# Rattus norvegicus A0A0G2JXG5 – Uncharacterized protein

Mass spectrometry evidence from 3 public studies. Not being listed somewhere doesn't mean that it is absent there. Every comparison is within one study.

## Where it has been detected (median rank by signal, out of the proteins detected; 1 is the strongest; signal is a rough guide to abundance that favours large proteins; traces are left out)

primitive heart tube	rank 4200 of 7100 (1 study)
heart primordium	rank 4400 of 7200 (1 study)
heart	rank 4400 of 6700 (1 study)

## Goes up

3 days of differentiation vs undifferentiated myoblasts [membrane-enriched fraction of rat L6 myoblast cell line differentiated into myotubes]: 1.4-fold (n=3)
7-day myotubes vs undifferentiated myoblasts [membrane-enriched fraction of rat L6 myoblast cell line differentiated into myotubes]: 1.6-fold (n=3)